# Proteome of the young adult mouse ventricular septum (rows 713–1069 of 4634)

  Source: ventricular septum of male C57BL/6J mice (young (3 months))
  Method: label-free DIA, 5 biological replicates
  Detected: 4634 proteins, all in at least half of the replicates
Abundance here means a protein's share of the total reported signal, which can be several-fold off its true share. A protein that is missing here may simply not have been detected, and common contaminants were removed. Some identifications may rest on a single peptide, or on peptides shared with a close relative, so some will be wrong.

| rank | gene | protein name | abundance (ppm) | detected in |
| --- | --- | --- | --- | --- |
| 713 | Rpl29 | Large ribosomal subunit protein eL29 | 90 | 5/5 |
| 714 | Ppp1r12b | Protein phosphatase 1 regulatory subunit 12B | 90 | 5/5 |
| 715 | Glul | Glutamine synthetase | 89 | 5/5 |
| 716 | Impa1 | Inositol monophosphatase 1 | 89 | 5/5 |
| 717 | Echdc3 | Enoyl-CoA hydratase domain-containing protein 3, mitochondrial | 88 | 5/5 |
| 718 | Bphl | Serine hydrolase BPHL | 88 | 5/5 |
| 719 | Tomm70 | Mitochondrial import receptor subunit TOM70 | 88 | 5/5 |
| 720 | Acaa1a | 3-ketoacyl-CoA thiolase A, peroxisomal | 87 | 5/5 |
| 721 | Map3k20 | Mitogen-activated protein kinase kinase kinase 20 | 87 | 5/5 |
| 722 | Clic4 | Chloride intracellular channel protein 4 | 87 | 5/5 |
| 723 | Ilk | Scaffold protein ILK | 87 | 5/5 |
| 724 | Uqcc1 | Ubiquinol-cytochrome c reductase complex assembly factor 1 | 87 | 5/5 |
| 725 | Acad11 | Acyl-CoA dehydrogenase family member 11 | 87 | 5/5 |
| 726 | Serpina1a/Serpina1c | Alpha-1-antitrypsin 1-1 | 87 | 5/5 |
| 727 | Ptpn11 | Tyrosine-protein phosphatase non-receptor type 11 | 87 | 5/5 |
| 728 | Bckdk | Branched-chain alpha-ketoacid dehydrogenase kinase | 87 | 5/5 |
| 729 | Tubb5 | Tubulin beta-5 chain | 86 | 5/5 |
| 730 | Speg | Striated muscle-specific serine/threonine-protein kinase | 86 | 5/5 |
| 731 | Afg1l | AFG1-like ATPase | 86 | 5/5 |
| 732 | Apoh | Beta-2-glycoprotein 1 | 86 | 5/5 |
| 733 | Actr1b | Beta-centractin | 85 | 5/5 |
| 734 | Hnrnpm | Heterogeneous nuclear ribonucleoprotein M | 85 | 5/5 |
| 735 | Mrps23 | Small ribosomal subunit protein mS23 | 84 | 5/5 |
| 736 | Macroh2a1 | Core histone macro-H2A.1 | 84 | 5/5 |
| 737 | Psmd12 | 26S proteasome non-ATPase regulatory subunit 12 | 84 | 5/5 |
| 738 | Slc25a22 | Mitochondrial glutamate carrier 1 | 84 | 5/5 |
| 739 | Acsf2 | Medium-chain acyl-CoA ligase ACSF2, mitochondrial | 84 | 5/5 |
| 740 | Eml2 | Echinoderm microtubule-associated protein-like 2 | 84 | 5/5 |
| 741 | Serpinh1 | Serpin H1 | 84 | 5/5 |
| 742 | Slc27a1 | Long-chain fatty acid transport protein 1 | 84 | 5/5 |
| 743 | Tst | Thiosulfate sulfurtransferase | 83 | 5/5 |
| 744 | Arpc5l | Actin-related protein 2/3 complex subunit 5-like protein | 83 | 5/5 |
| 745 | Mmab | Corrinoid adenosyltransferase MMAB | 83 | 5/5 |
| 746 | Acsl6 | Long-chain-fatty-acid--CoA ligase 6 | 83 | 5/5 |
| 747 | Myh11 | Myosin-11 | 83 | 5/5 |
| 748 | Ppp2r2a | Serine/threonine-protein phosphatase 2A 55 kDa regulatory subunit B alpha isoform | 83 | 5/5 |
| 749 | Psmc5 | 26S proteasome regulatory subunit 8 | 83 | 5/5 |
| 750 | Rab2a | Ras-related protein Rab-2A | 83 | 5/5 |
| 751 | Tln2 | Talin-2 | 82 | 5/5 |
| 752 | Asph | Aspartyl/asparaginyl beta-hydroxylase | 82 | 5/5 |
| 753 | Snrpd3 | Small nuclear ribonucleoprotein Sm D3 | 82 | 5/5 |
| 754 | Eml1 | Echinoderm microtubule-associated protein-like 1 | 82 | 5/5 |
| 755 | Slmap | Sarcolemmal membrane-associated protein | 81 | 5/5 |
| 756 | Pfkfb2 | 6-phosphofructo-2-kinase/fructose-2,6-bisphosphatase 2 | 81 | 5/5 |
| 757 | Hnrnpl | Heterogeneous nuclear ribonucleoprotein L | 81 | 5/5 |
| 758 | Me1 | NADP-dependent malic enzyme | 81 | 5/5 |
| 759 | Hmgb1 | High mobility group protein B1 | 80 | 5/5 |
| 760 | Perm1 | PGC-1 and ERR-induced regulator in muscle protein 1 | 80 | 5/5 |
| 761 | Bcam | Basal cell adhesion molecule | 80 | 5/5 |
| 762 | Cox7a2l | Cytochrome c oxidase subunit 7A2-like, mitochondrial | 80 | 5/5 |
| 763 | Dhodh | Dihydroorotate dehydrogenase (quinone), mitochondrial | 79 | 5/5 |
| 764 | Psmd11 | 26S proteasome non-ATPase regulatory subunit 11 | 79 | 5/5 |
| 765 | Rhot1 | Mitochondrial Rho GTPase 1 | 79 | 5/5 |
| 766 | Acyp1 | Acylphosphatase-1 | 79 | 5/5 |
| 767 | Agpat3 | 1-acyl-sn-glycerol-3-phosphate acyltransferase gamma | 79 | 5/5 |
| 768 | Zcwpw1 | Zinc finger CW-type PWWP domain protein 1 | 78 | 5/5 |
| 769 | Fxr2 | RNA-binding protein FXR2 | 78 | 5/5 |
| 770 | Psmc6 | 26S proteasome regulatory subunit 10B | 78 | 5/5 |
| 771 | Etf1 | Eukaryotic peptide chain release factor subunit 1 | 78 | 5/5 |
| 772 | Txn | Thioredoxin | 78 | 5/5 |
| 773 | Fahd2a | Oxaloacetate tautomerase Fahd2a, mitochondrial | 78 | 5/5 |
| 774 | Gdi1 | Rab GDP dissociation inhibitor alpha | 78 | 5/5 |
| 775 | Lmnb1 | Lamin-B1 | 78 | 5/5 |
| 776 | Anxa4 | Annexin A4 | 78 | 5/5 |
| 777 | Tecrl | Trans-2,3-enoyl-CoA reductase-like | 78 | 5/5 |
| 778 | Plp2 | Proteolipid protein 2 | 78 | 5/5 |
| 779 | Naxd | ATP-dependent (S)-NAD(P)H-hydrate dehydratase | 78 | 5/5 |
| 780 | Serhl | Serine hydrolase-like protein | 77 | 5/5 |
| 781 | Mlip | Muscular LMNA-interacting protein | 77 | 5/5 |
| 782 | Rars1 | Arginine--tRNA ligase, cytoplasmic | 77 | 5/5 |
| 783 | Fth1 | Ferritin heavy chain | 77 | 5/5 |
| 784 | Flot1 | Flotillin-1 | 77 | 5/5 |
| 785 | Rps17 | Small ribosomal subunit protein eS17 | 77 | 5/5 |
| 786 | Dnajc19 | Mitochondrial import inner membrane translocase subunit TIM14 | 77 | 5/5 |
| 787 | Slc25a42 | Mitochondrial coenzyme A transporter SLC25A42 | 77 | 5/5 |
| 788 | Gbe1 | 1,4-alpha-glucan-branching enzyme | 77 | 5/5 |
| 789 | Kif5b | Kinesin-1 heavy chain | 77 | 5/5 |
| 790 | Psmb6 | Proteasome subunit beta type-6 | 76 | 5/5 |
| 791 | Cndp2 | Cytosolic non-specific dipeptidase | 76 | 5/5 |
| 792 | Mfn1 | Mitofusin-1 | 76 | 5/5 |
| 793 | Eif4h | Eukaryotic translation initiation factor 4H | 76 | 5/5 |
| 794 | Nt5c3a | Cytosolic 5'-nucleotidase 3A | 76 | 5/5 |
| 795 | Psma7 | Proteasome subunit alpha type-7 | 75 | 5/5 |
| 796 | Lyrm4 | LYR motif-containing protein 4 | 75 | 5/5 |
| 797 | Map7d1 | MAP7 domain-containing protein 1 | 75 | 5/5 |
| 798 | Adk | Adenosine kinase | 75 | 5/5 |
| 799 | Igkv6-17 | Immunoglobulin kappa chain variable 6-17 | 75 | 5/5 |
| 800 | Ahsa1 | Activator of 90 kDa heat shock protein ATPase homolog 1 | 74 | 5/5 |
| 801 | Asrgl1 | Isoaspartyl peptidase/L-asparaginase | 74 | 5/5 |
| 802 | Acot9 | Acyl-coenzyme A thioesterase 9, mitochondrial | 74 | 5/5 |
| 803 | Glrx3 | Glutaredoxin-3 | 74 | 5/5 |
| 804 | Dhrs11 | Dehydrogenase/reductase SDR family member 11 | 74 | 5/5 |
| 805 | Arpc2 | Actin-related protein 2/3 complex subunit 2 | 73 | 5/5 |
| 806 | Gna11 | Guanine nucleotide-binding protein subunit alpha-11 | 73 | 5/5 |
| 807 | Bcl2l13 | Bcl-2-like protein 13 | 73 | 5/5 |
| 808 | Timm21 | Mitochondrial import inner membrane translocase subunit Tim21 | 73 | 5/5 |
| 809 | Elavl1 | ELAV-like protein 1 | 73 | 5/5 |
| 810 | Slirp | SRA stem-loop-interacting RNA-binding protein, mitochondrial | 72 | 5/5 |
| 811 | Gps1 | COP9 signalosome complex subunit 1 | 72 | 5/5 |
| 812 | Ethe1 | Persulfide dioxygenase ETHE1, mitochondrial | 72 | 5/5 |
| 813 | Pafah1b1 | Platelet-activating factor acetylhydrolase IB subunit beta | 72 | 5/5 |
| 814 | Nme1 | Nucleoside diphosphate kinase A | 72 | 5/5 |
| 815 | Msrb3 | Methionine-R-sulfoxide reductase B3, mitochondrial | 72 | 5/5 |
| 816 | Fermt2 | Fermitin family homolog 2 | 72 | 5/5 |
| 817 | Kpnb1 | Importin subunit beta-1 | 72 | 5/5 |
| 818 | Mapre3 | Microtubule-associated protein RP/EB family member 3 | 71 | 5/5 |
| 819 | Vwa5a | von Willebrand factor A domain-containing protein 5A | 71 | 5/5 |
| 820 | Cab39 | Calcium-binding protein 39 | 71 | 5/5 |
| 821 | Psmb5 | Proteasome subunit beta type-5 | 71 | 5/5 |
| 822 | Dut | Deoxyuridine 5'-triphosphate nucleotidohydrolase | 71 | 5/5 |
| 823 | Fus | RNA-binding protein FUS | 71 | 5/5 |
| 824 | Rrad | GTP-binding protein RAD | 71 | 5/5 |
| 825 | Lars2 | Probable leucine--tRNA ligase, mitochondrial | 71 | 5/5 |
| 826 | Ube2n | Ubiquitin-conjugating enzyme E2 N | 70 | 5/5 |
| 827 | Abce1 | ATP-binding cassette sub-family E member 1 | 70 | 5/5 |
| 828 | Acacb | Acetyl-CoA carboxylase 2 | 70 | 5/5 |
| 829 | Rpl37a | Large ribosomal subunit protein eL43 | 70 | 5/5 |
| 830 | Psmd1 | 26S proteasome non-ATPase regulatory subunit 1 | 70 | 5/5 |
| 831 | Rtn4 | Reticulon-4 | 70 | 5/5 |
| 832 | Psmd3 | 26S proteasome non-ATPase regulatory subunit 3 | 70 | 5/5 |
| 833 | Aimp1 | Aminoacyl tRNA synthase complex-interacting multifunctional protein 1 | 70 | 5/5 |
| 834 | Fgf1 | Fibroblast growth factor 1 | 69 | 5/5 |
| 835 | Nudt3 | Diphosphoinositol polyphosphate phosphohydrolase 1 | 69 | 5/5 |
| 836 | Rps23 | Small ribosomal subunit protein uS12 | 69 | 5/5 |
| 837 | Ctnna3 | Catenin alpha-3 | 69 | 5/5 |
| 838 | Rps12 | Small ribosomal subunit protein eS12 | 69 | 5/5 |
| 839 | Fhl1 | Four and a half LIM domains protein 1 | 69 | 5/5 |
| 840 | Psmc2 | 26S proteasome regulatory subunit 7 | 69 | 5/5 |
| 841 | Mrpl45 | Large ribosomal subunit protein mL45 | 69 | 5/5 |
| 842 | Sh3bgr | SH3 domain-binding glutamic acid-rich protein | 69 | 5/5 |
| 843 | Rpl36a | Large ribosomal subunit protein eL42 | 69 | 5/5 |
| 844 | Dtna | Dystrobrevin alpha | 69 | 5/5 |
| 845 | Oxsm | 3-oxoacyl-[acyl-carrier-protein] synthase, mitochondrial | 68 | 5/5 |
| 846 | Cdc37 | Hsp90 co-chaperone Cdc37 | 68 | 5/5 |
| 847 | Hccs | Holocytochrome c-type synthase | 68 | 5/5 |
| 848 | Tomm22 | Mitochondrial import receptor subunit TOM22 homolog | 68 | 5/5 |
| 849 | Ube2d3/Ube2d2/Ube2d2b | Ubiquitin-conjugating enzyme E2 D3 | 68 | 5/5 |
| 850 | Abcd3 | ATP-binding cassette sub-family D member 3 | 68 | 5/5 |
| 851 | Txnl1 | Thioredoxin-like protein 1 | 68 | 5/5 |
| 852 | Rab5a | Ras-related protein Rab-5A | 67 | 5/5 |
| 853 | Rps21 | Small ribosomal subunit protein eS21 | 67 | 5/5 |
| 854 | Pacsin3 | Protein kinase C and casein kinase II substrate protein 3 | 67 | 5/5 |
| 855 | Txnrd1 | Thioredoxin reductase 1, cytoplasmic | 67 | 5/5 |
| 856 | Cars2 | Probable cysteine--tRNA ligase, mitochondrial | 67 | 5/5 |
| 857 | Ephx1 | Epoxide hydrolase 1 | 67 | 5/5 |
| 858 | Mug1 | Murinoglobulin-1 | 67 | 5/5 |
| 859 | Chmp4b | Charged multivesicular body protein 4b | 67 | 5/5 |
| 860 | Copa | Coatomer subunit alpha | 66 | 5/5 |
| 861 | Coro6 | Coronin-6 | 66 | 5/5 |
| 862 | Spryd4 | SPRY domain-containing protein 4 | 66 | 5/5 |
| 863 | Capn2 | Calpain-2 catalytic subunit | 66 | 5/5 |
| 864 | Ank2 | Ankyrin-2 | 66 | 5/5 |
| 865 | Dnaja4 | DnaJ homolog subfamily A member 4 | 66 | 5/5 |
| 866 | Cebpzos | Protein CEBPZOS | 66 | 5/5 |
| 867 | Mtap | S-methyl-5'-thioadenosine phosphorylase | 65 | 5/5 |
| 868 | Lta4h | Leukotriene A-4 hydrolase | 65 | 5/5 |
| 869 | Dhrs7c | Dehydrogenase/reductase SDR family member 7C | 65 | 5/5 |
| 870 | Denr | Density-regulated protein | 65 | 5/5 |
| 871 | Cct5 | T-complex protein 1 subunit epsilon | 65 | 5/5 |
| 872 | Adss1 | Adenylosuccinate synthetase isozyme 1 | 65 | 5/5 |
| 873 | Mmaa | Methylmalonic aciduria type A homolog, mitochondrial | 65 | 5/5 |
| 874 | Vapa | Vesicle-associated membrane protein-associated protein A | 65 | 5/5 |
| 875 | Xdh | Xanthine dehydrogenase/oxidase | 65 | 5/5 |
| 876 | Myot | Myotilin | 65 | 5/5 |
| 877 | Slc12a7 | Solute carrier family 12 member 7 | 65 | 5/5 |
| 878 | Snrpd2 | Small nuclear ribonucleoprotein Sm D2 | 65 | 5/5 |
| 879 | Amacr | Alpha-methylacyl-CoA racemase | 65 | 5/5 |
| 880 | Eif3e | Eukaryotic translation initiation factor 3 subunit E | 64 | 5/5 |
| 881 | Ap2b1 | AP-2 complex subunit beta | 64 | 5/5 |
| 882 | Ezr | Ezrin | 64 | 5/5 |
| 883 | Fn1 | Fibronectin | 64 | 5/5 |
| 884 | Pdia6 | Protein disulfide-isomerase A6 | 64 | 5/5 |
| 885 | Mtx2 | Metaxin-2 | 64 | 5/5 |
| 886 | Palld | Palladin | 63 | 5/5 |
| 887 | Gars1 | Glycine--tRNA ligase | 63 | 5/5 |
| 888 | Glo1 | Lactoylglutathione lyase | 63 | 5/5 |
| 889 | Timm50 | Mitochondrial import inner membrane translocase subunit TIM50 | 63 | 5/5 |
| 890 | Prkaa2 | 5'-AMP-activated protein kinase catalytic subunit alpha-2 | 63 | 5/5 |
| 891 | Dhrs1 | Dehydrogenase/reductase SDR family member 1 | 63 | 5/5 |
| 892 | Msi2 | RNA-binding protein Musashi homolog 2 | 63 | 5/5 |
| 893 | Ddx6 | Probable ATP-dependent RNA helicase DDX6 | 63 | 5/5 |
| 894 | Mrps34 | Small ribosomal subunit protein mS34 | 63 | 5/5 |
| 895 | Acp1 | Low molecular weight phosphotyrosine protein phosphatase | 62 | 5/5 |
| 896 | Sfpq | Splicing factor, proline- and glutamine-rich | 62 | 5/5 |
| 897 | Psma3 | Proteasome subunit alpha type-3 | 62 | 5/5 |
| 898 | Rsu1 | Ras suppressor protein 1 | 62 | 5/5 |
| 899 | Rab12 | Ras-related protein Rab-12 | 62 | 5/5 |
| 900 | Btf3l4 | Transcription factor BTF3 homolog 4 | 62 | 5/5 |
| 901 | Fblim1 | Filamin-binding LIM protein 1 | 62 | 5/5 |
| 902 | Dnajc11 | DnaJ homolog subfamily C member 11 | 61 | 5/5 |
| 903 | Tmx1 | Thioredoxin-related transmembrane protein 1 | 61 | 5/5 |
| 904 | Prph | Peripherin | 61 | 5/5 |
| 905 | Gk | Glycerol kinase | 61 | 5/5 |
| 906 | Tmem143 | Transmembrane protein 143 | 61 | 5/5 |
| 907 | Hprt1 | Hypoxanthine-guanine phosphoribosyltransferase | 61 | 5/5 |
| 908 | Eif4a1 | Eukaryotic initiation factor 4A-I | 61 | 5/5 |
| 909 | Chpt1 | Cholinephosphotransferase 1 | 61 | 5/5 |
| 910 | Dbi | Acyl-CoA-binding protein | 61 | 5/5 |
| 911 | Ddx1 | ATP-dependent RNA helicase DDX1 | 61 | 5/5 |
| 912 | Mrps30 | Large ribosomal subunit protein mL65 | 61 | 5/5 |
| 913 | Mrpl22 | Large ribosomal subunit protein uL22m | 61 | 5/5 |
| 914 | Rps24 | Small ribosomal subunit protein eS24 | 60 | 5/5 |
| 915 | Ap2m1 | AP-2 complex subunit mu | 60 | 5/5 |
| 916 | Rdh14 | Retinol dehydrogenase 14 | 60 | 5/5 |
| 917 | Lrrc47 | Leucine-rich repeat-containing protein 47 | 60 | 5/5 |
| 918 | Mrpl53 | Large ribosomal subunit protein mL53 | 60 | 5/5 |
| 919 | Mipep | Mitochondrial intermediate peptidase | 60 | 5/5 |
| 920 | Col6a6 | Collagen alpha-6(VI) chain | 60 | 5/5 |
| 921 | Eef1d | Elongation factor 1-delta | 60 | 5/5 |
| 922 | Mecr | Enoyl-[acyl-carrier-protein] reductase, mitochondrial | 60 | 5/5 |
| 923 | Pgd | 6-phosphogluconate dehydrogenase, decarboxylating | 60 | 5/5 |
| 924 | Tm9sf2 | Transmembrane 9 superfamily member 2 | 60 | 5/5 |
| 925 | Alad | Delta-aminolevulinic acid dehydratase | 60 | 5/5 |
| 926 | Mrpl47 | Large ribosomal subunit protein uL29m | 59 | 5/5 |
| 927 | Fech | Ferrochelatase, mitochondrial | 59 | 5/5 |
| 928 | Sec22b | Vesicle-trafficking protein SEC22b | 59 | 5/5 |
| 929 | Ca1 | Carbonic anhydrase 1 | 59 | 5/5 |
| 930 | Ddost | Dolichyl-diphosphooligosaccharide--protein glycosyltransferase 48 kDa subunit | 59 | 5/5 |
| 931 | Tmem11 | Transmembrane protein 11, mitochondrial | 59 | 5/5 |
| 932 | Dnajb4 | DnaJ homolog subfamily B member 4 | 59 | 5/5 |
| 933 | Psma2 | Proteasome subunit alpha type-2 | 59 | 5/5 |
| 934 | Pakap | PALM2-AKAP2 fusion protein | 58 | 5/5 |
| 935 | Rtn2 | Reticulon-2 | 58 | 5/5 |
| 936 | Tagln | Transgelin | 58 | 5/5 |
| 937 | F13a1 | Coagulation factor XIII A chain | 58 | 5/5 |
| 938 | Memo1 | Protein MEMO1 | 58 | 5/5 |
| 939 | Dnm2 | Dynamin-2 | 58 | 5/5 |
| 940 | Eif2s3x | Eukaryotic translation initiation factor 2 subunit 3, X-linked | 58 | 5/5 |
| 941 | Plg | Plasminogen | 58 | 5/5 |
| 942 | Atpaf1 | ATP synthase mitochondrial F1 complex assembly factor 1 | 58 | 5/5 |
| 943 | Mrpl28 | Large ribosomal subunit protein bL28m | 58 | 5/5 |
| 944 | Hars1 | Histidine--tRNA ligase, cytoplasmic | 58 | 5/5 |
| 945 | Lrrc59 | Leucine-rich repeat-containing protein 59 | 58 | 5/5 |
| 946 | Mrpl38 | Large ribosomal subunit protein mL38 | 57 | 5/5 |
| 947 | Ighm | Immunoglobulin heavy constant mu | 57 | 5/5 |
| 948 | Timm23 | Mitochondrial import inner membrane translocase subunit Tim23 | 57 | 5/5 |
| 949 | Dcakd | Dephospho-CoA kinase domain-containing protein | 57 | 5/5 |
| 950 | Fgg | Fibrinogen gamma chain | 57 | 5/5 |
| 951 | H1-1 | Histone H1.1 | 57 | 5/5 |
| 952 | Uri1 | Unconventional prefoldin RPB5 interactor | 57 | 5/5 |
| 953 | Rps15 | Small ribosomal subunit protein uS19 | 57 | 5/5 |
| 954 | Hrg | Histidine-rich glycoprotein | 57 | 5/5 |
| 955 | Mrps2 | Small ribosomal subunit protein uS2m | 57 | 5/5 |
| 956 | Mrpl44 | Large ribosomal subunit protein mL44 | 56 | 5/5 |
| 957 | Qars1 | Glutamine--tRNA ligase | 56 | 5/5 |
| 958 | Dusp3 | Dual specificity protein phosphatase 3 | 56 | 5/5 |
| 959 | Pdcd6ip | Programmed cell death 6-interacting protein | 56 | 5/5 |
| 960 | Mrpl18 | Large ribosomal subunit protein uL18m | 56 | 5/5 |
| 961 | Fah | Fumarylacetoacetase | 55 | 5/5 |
| 962 | Eif3a | Eukaryotic translation initiation factor 3 subunit A | 55 | 5/5 |
| 963 | Ecsit | Evolutionarily conserved signaling intermediate in Toll pathway, mitochondrial | 55 | 5/5 |
| 964 | Fkbp2 | Peptidyl-prolyl cis-trans isomerase FKBP2 | 55 | 5/5 |
| 965 | Tbrg4 | FAST kinase domain-containing protein 4 | 55 | 5/5 |
| 966 | Flna | Filamin-A | 55 | 5/5 |
| 967 | Rab3a | Ras-related protein Rab-3A | 55 | 5/5 |
| 968 | Aco1 | Cytoplasmic aconitate hydratase | 55 | 5/5 |
| 969 | Sgca | Alpha-sarcoglycan | 55 | 5/5 |
| 970 | Lman1 | Protein ERGIC-53 | 55 | 5/5 |
| 971 | Usp14 | Ubiquitin carboxyl-terminal hydrolase 14 | 55 | 5/5 |
| 972 | Lclat1 | Lysocardiolipin acyltransferase 1 | 55 | 5/5 |
| 973 | Rpl39 | Large ribosomal subunit protein eL39 | 55 | 5/5 |
| 974 | Ap2a1 | AP-2 complex subunit alpha-1 | 55 | 5/5 |
| 975 | Mcts1 | Malignant T-cell-amplified sequence 1 | 54 | 5/5 |
| 976 | Eif4g1 | Eukaryotic translation initiation factor 4 gamma 1 | 54 | 5/5 |
| 977 | Ddb1 | DNA damage-binding protein 1 | 54 | 5/5 |
| 978 | Abracl | Costars family protein ABRACL | 54 | 5/5 |
| 979 | Mtm1 | Myotubularin | 54 | 5/5 |
| 980 | Nrap | Nebulin-related-anchoring protein | 54 | 5/5 |
| 981 | Hdlbp | Vigilin | 54 | 5/5 |
| 982 | Pcmt1 | Protein-L-isoaspartate(D-aspartate) O-methyltransferase | 54 | 5/5 |
| 983 | Mgll | Monoglyceride lipase | 53 | 5/5 |
| 984 | Myo18a | Unconventional myosin-XVIIIa | 53 | 5/5 |
| 985 | Poldip2 | Polymerase delta-interacting protein 2 | 53 | 5/5 |
| 986 | Itga7 | Integrin alpha-7 | 53 | 5/5 |
| 987 | Rps11 | Small ribosomal subunit protein uS17 | 53 | 5/5 |
| 988 | Cr1l | Complement component receptor 1-like protein | 53 | 5/5 |
| 989 | Gpd2 | Glycerol-3-phosphate dehydrogenase, mitochondrial | 53 | 5/5 |
| 990 | Dync1li1 | Cytoplasmic dynein 1 light intermediate chain 1 | 53 | 5/5 |
| 991 | Cyb5r1 | NADH-cytochrome b5 reductase 1 | 53 | 5/5 |
| 992 | Abcb7 | Iron-sulfur clusters transporter ABCB7, mitochondrial | 53 | 5/5 |
| 993 | Timmdc1 | Complex I assembly factor TIMMDC1, mitochondrial | 53 | 5/5 |
| 994 | Tardbp | TAR DNA-binding protein 43 | 52 | 5/5 |
| 995 | Hagh | Hydroxyacylglutathione hydrolase, mitochondrial | 52 | 5/5 |
| 996 | Lamp1 | Lysosome-associated membrane glycoprotein 1 | 52 | 5/5 |
| 997 | Preb | Guanine nucleotide-exchange factor SEC12 | 52 | 5/5 |
| 998 | Gc | Vitamin D-binding protein | 52 | 5/5 |
| 999 | Eif4b | Eukaryotic translation initiation factor 4B | 52 | 5/5 |
| 1000 | Mtdh | Protein LYRIC | 52 | 5/5 |
| 1001 | Rpn1 | Dolichyl-diphosphooligosaccharide--protein glycosyltransferase subunit 1 | 52 | 5/5 |
| 1002 | Txnrd2 | Thioredoxin reductase 2, mitochondrial | 52 | 5/5 |
| 1003 | Psmb3 | Proteasome subunit beta type-3 | 52 | 5/5 |
| 1004 | Rps3a | Small ribosomal subunit protein eS1 | 52 | 5/5 |
| 1005 | Abhd16a | Phosphatidylserine lipase ABHD16A | 52 | 5/5 |
| 1006 | Rabggta | Geranylgeranyl transferase type-2 subunit alpha | 52 | 5/5 |
| 1007 | Lars1 | Leucine--tRNA ligase, cytoplasmic | 52 | 5/5 |
| 1008 | Abcb10 | ATP-binding cassette sub-family B member 10, mitochondrial | 51 | 5/5 |
| 1009 | Rpsa | Small ribosomal subunit protein uS2 | 51 | 5/5 |
| 1010 | Mapre1 | Microtubule-associated protein RP/EB family member 1 | 51 | 5/5 |
| 1011 | Rras2 | Ras-related protein R-Ras2 | 51 | 5/5 |
| 1012 | Col5a1 | Collagen alpha-1(V) chain | 51 | 5/5 |
| 1013 | Khdrbs1 | KH domain-containing, RNA-binding, signal transduction-associated protein 1 | 51 | 5/5 |
| 1014 | Mypn | Myopalladin | 51 | 5/5 |
| 1015 | Aspn | Asporin | 51 | 5/5 |
| 1016 | Serbp1 | SERPINE1 mRNA-binding protein 1 | 51 | 5/5 |
| 1017 | Gpc1 | Glypican-1 | 51 | 5/5 |
| 1018 | Dap3 | Small ribosomal subunit protein mS29 | 51 | 5/5 |
| 1019 | Them4 | Acyl-coenzyme A thioesterase THEM4 | 51 | 5/5 |
| 1020 | Anp32b | Acidic leucine-rich nuclear phosphoprotein 32 family member B | 51 | 5/5 |
| 1021 | Tmem160 | Transmembrane protein 160 | 51 | 5/5 |
| 1022 | Cryz | Quinone oxidoreductase | 51 | 5/5 |
| 1023 | Tmem182 | Transmembrane protein 182 | 51 | 4/5 |
| 1024 | Cp | Ceruloplasmin | 51 | 5/5 |
| 1025 | Gmps | GMP synthase [glutamine-hydrolyzing] | 51 | 5/5 |
| 1026 | Agk | Acylglycerol kinase, mitochondrial | 50 | 5/5 |
| 1027 | Slc44a2 | Choline transporter-like protein 2 | 50 | 5/5 |
| 1028 | Serpina1b | Alpha-1-antitrypsin 1-2 | 50 | 5/5 |
| 1029 | Por | NADPH--cytochrome P450 reductase | 50 | 5/5 |
| 1030 | Hnrnpc | Heterogeneous nuclear ribonucleoproteins C1/C2 | 50 | 5/5 |
| 1031 | Nqo2 | Ribosyldihydronicotinamide dehydrogenase [quinone] | 50 | 5/5 |
| 1032 | Smurf1 | E3 ubiquitin-protein ligase SMURF1 | 50 | 5/5 |
| 1033 | Apmap | Adipocyte plasma membrane-associated protein | 50 | 5/5 |
| 1034 | Anxa7 | Annexin A7 | 50 | 5/5 |
| 1035 | Impa2 | Inositol monophosphatase 2 | 49 | 5/5 |
| 1036 | Akt2 | RAC-beta serine/threonine-protein kinase | 49 | 5/5 |
| 1037 | G3bp1 | Ras GTPase-activating protein-binding protein 1 | 49 | 5/5 |
| 1038 | Mrpl4 | Large ribosomal subunit protein uL4m | 49 | 5/5 |
| 1039 | Pcyox1 | Prenylcysteine oxidase 1 | 49 | 5/5 |
| 1040 | Hspb6 | Heat shock protein beta-6 | 49 | 5/5 |
| 1041 | Cmpk2 | UMP-CMP kinase 2, mitochondrial | 49 | 5/5 |
| 1042 | Bpgm | Bisphosphoglycerate mutase | 49 | 5/5 |
| 1043 | Clip1 | CAP-Gly domain-containing linker protein 1 | 48 | 5/5 |
| 1044 | Hint2 | Adenosine 5'-monophosphoramidase HINT2 | 48 | 5/5 |
| 1045 | Myl4 | Myosin light chain 4 | 48 | 5/5 |
| 1046 | Akr1e2 | 1,5-anhydro-D-fructose reductase | 48 | 5/5 |
| 1047 | Fbl | rRNA 2'-O-methyltransferase fibrillarin | 48 | 5/5 |
| 1048 | Lancl1 | Glutathione S-transferase LANCL1 | 48 | 5/5 |
| 1049 | Iars1 | Isoleucine--tRNA ligase, cytoplasmic | 48 | 5/5 |
| 1050 | Sacm1l | Phosphatidylinositol-3-phosphatase SAC1 | 48 | 5/5 |
| 1051 | Mvp | Major vault protein | 48 | 5/5 |
| 1052 | Echdc1 | Ethylmalonyl-CoA decarboxylase | 48 | 5/5 |
| 1053 | Reep5 | Receptor expression-enhancing protein 5 | 48 | 5/5 |
| 1054 | Cap2 | Adenylyl cyclase-associated protein 2 | 48 | 5/5 |
| 1055 | Nit2 | Omega-amidase NIT2 | 48 | 5/5 |
| 1056 | Eprs1 | Bifunctional glutamate/proline--tRNA ligase | 48 | 5/5 |
| 1057 | Pls3 | Plastin-3 | 48 | 5/5 |
| 1058 | Bpnt1 | 3'(2'),5'-bisphosphate nucleotidase 1 | 47 | 5/5 |
| 1059 | Kras | GTPase KRas | 47 | 5/5 |
| 1060 | Apoe | Apolipoprotein E | 47 | 5/5 |
| 1061 | Ubxn1 | UBX domain-containing protein 1 | 47 | 5/5 |
| 1062 | Psme2 | Proteasome activator complex subunit 2 | 47 | 5/5 |
| 1063 | Syngr1 | Synaptogyrin-1 | 47 | 5/5 |
| 1064 | Chchd7 | Coiled-coil-helix-coiled-coil-helix domain-containing protein 7 | 47 | 5/5 |
| 1065 | Isca1 | Iron-sulfur cluster assembly 1 homolog, mitochondrial | 47 | 5/5 |
| 1066 | Eif3d | Eukaryotic translation initiation factor 3 subunit D | 47 | 5/5 |
| 1067 | Cav2 | Caveolin-2 | 47 | 5/5 |
| 1068 | Pitpnb | Phosphatidylinositol transfer protein beta isoform | 47 | 5/5 |
| 1069 | Myh14 | Myosin-14 | 47 | 5/5 |